PP_0368 (Acyl-CoA dehydrogenase, putative), Pseudomonas putida

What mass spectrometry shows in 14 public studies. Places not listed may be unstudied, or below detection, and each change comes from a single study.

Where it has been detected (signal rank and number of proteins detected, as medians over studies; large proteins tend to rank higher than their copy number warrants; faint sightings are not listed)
  cultured cells | no. 330 of 2000 (14 studies, middle half 280 to 380)

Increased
  isoprenol vs no isoprenol — Pseudomonas putida KT2440 strain HGL0496 cultured in M9 glucose medium — 1.5x (n=3)
  isoprenol vs no isoprenol — Pseudomonas putida KT2440 strain HGL0500 cultured in M9 glucose medium — 2.1x (n=3)
  isoprenol vs no isoprenol — Pseudomonas putida KT2440 strain HGL0640 cultured in M9 glucose medium — 1.6x (n=3)
  acetate vs glucose as carbon source — Pseudomonas putida KT2440 wild-type strain cultures — 1.7x (n=3)
  24 h vs 8 h in deepwell plates — Pseudomonas putida KT2440 engineered strain 2595 — 1.6x (n=3)
  24 h vs 8 h in tubes — Pseudomonas putida KT2440 engineered strain 2595 — 1.7x (n=3)
  48 h vs 8 h in tubes — Pseudomonas putida KT2440 engineered strain 2595 — 1.8x (n=3)
  CRISPRi PP_0751+PP_2136 vs control strain — Pseudomonas putida KT2440 CRISPRi strains engineered for isoprenol production — 2.6x (n=3)
  CRISPRi PP_0812+PP_0815+PP_2136 vs control strain — Pseudomonas putida KT2440 CRISPRi strains engineered for isoprenol production — 3.5x (n=3)
  CRISPRi PP_0812+PP_2136 vs control strain — Pseudomonas putida KT2440 CRISPRi strains engineered for isoprenol production — 4.2x (n=3)

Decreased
  evolved strain LSM1 vs parental strain JE3692, both in glucose minimal medium — cells of engineered Pseudomonas putida KT2440 strains — 2.2x (n=4)
  evolved strain LSM1 vs parental strain JE3692, both in high sugar mixture medium — cells of engineered Pseudomonas putida KT2440 strains — 1.8x (n=4)
  CRISPRi of PP_0813, PP_1769, PP_4189 vs control strain — Pseudomonas putida KT2440 isoprenol-producing CRISPRi strains — 1.5x (n=3)
  CRISPRi PP_0368/PP_0528 array vs control strain — Pseudomonas putida KT2440 cultures carrying CRISPRi gRNA arrays — 11x (n=3)
  CRISPRi PP_0368/PP_0812/PP_1769 array vs control strain — Pseudomonas putida KT2440 cultures carrying CRISPRi gRNA arrays — 14x (n=3)
  CRISPRi PP_0368/PP_0815/PP_1317 array vs control strain — Pseudomonas putida KT2440 cultures carrying CRISPRi gRNA arrays — 12x (n=3)
  CRISPRi PP_0368+PP_0437 vs control strain — Pseudomonas putida KT2440 CRISPRi strains engineered for isoprenol production — 20x (n=3)
  CRISPRi PP_0368+PP_0528+PP_0812 vs control strain — Pseudomonas putida KT2440 CRISPRi strains engineered for isoprenol production — quantified only in control (n=3)
  CRISPRi PP_0368+PP_0751+PP_0812+PP_0815 vs control strain — Pseudomonas putida KT2440 CRISPRi strains engineered for isoprenol production — 27x (n=3)
  CRISPRi PP_0368+PP_0751+PP_0812 vs control strain — Pseudomonas putida KT2440 CRISPRi strains engineered for isoprenol production — 18x (n=3); this study has 6 more such comparisons
  CRISPRi array targeting PP_0368, PP_0528, PP_0751, PP_0815 vs control strain — Pseudomonas putida KT2440 engineered strains for isoprenol production — 11x (n=3)
  acetate-evolved clone vs parental strain, both grown in 100 mM acetate — genome-reduced Pseudomonas putida KT2440 SEM1.4 cells grown on acetate minimal medium — 2.6x (n=4)
  gacA E197K and fabB L77P double mutant vs parental strain, both grown in 100 mM acetate — genome-reduced Pseudomonas putida KT2440 SEM1.4 cells grown on acetate minimal medium — 1.9x (n=4)